# Rattus norvegicus Bbox1, Gamma-butyrobetaine dioxygenase

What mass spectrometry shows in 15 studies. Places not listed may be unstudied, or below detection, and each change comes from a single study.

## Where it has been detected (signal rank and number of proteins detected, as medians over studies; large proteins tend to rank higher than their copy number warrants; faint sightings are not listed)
ependymal cells  rank 370 of 1100 (1 study)
liver  rank 670 of 3300 (13 studies, middle half 550 to 760)
primary hepatocytes  rank 610 of 2200 (1 study)

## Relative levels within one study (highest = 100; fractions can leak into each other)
liver 100, testis 9

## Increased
ZSF1 obese HFpEF vs WKY control [liver of rats]: 1.6x (n=5)

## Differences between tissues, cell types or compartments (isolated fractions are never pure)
brain vs liver [Rattus norvegicus]: quantified only in liver (n=3)
kidney vs liver [Rattus norvegicus]: quantified only in liver (n=3)
liver vs brain [Rattus norvegicus]: quantified only in liver (n=8, technical repeats)
testis vs liver, both fresh frozen [Rattus norvegicus]: 13x lower (n=4)
testis vs liver [Rattus norvegicus]: quantified only in liver (n=3)